truA (tRNA pseudouridine synthase A) in Bacillus subtilis

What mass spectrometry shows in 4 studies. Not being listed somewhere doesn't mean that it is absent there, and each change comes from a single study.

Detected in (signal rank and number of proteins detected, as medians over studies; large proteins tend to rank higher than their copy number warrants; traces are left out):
- spores and germinating cells — #900 of 1500 (1 study)
- spores — #1100 of 1800 (1 study)

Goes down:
- 3% ethanol (60 min) vs untreated [Bacillus subtilis PY79 wild-type cells]: 1.8-fold (n=3)
- 3% ethanol (60 min) vs untreated, in stressosome deletion strain [Bacillus subtilis PY79 cells with clean deletion of rsbRA-rsbS and all other stressosome components]: 1.8-fold (n=3)
- 20 h vs 8 h of biofilm growth [pellicle biofilm of Bacillus subtilis NCIB 3610]: 1.5-fold (n=3)
- 32 h vs 8 h of biofilm growth [pellicle biofilm of Bacillus subtilis NCIB 3610]: 2-fold (n=3)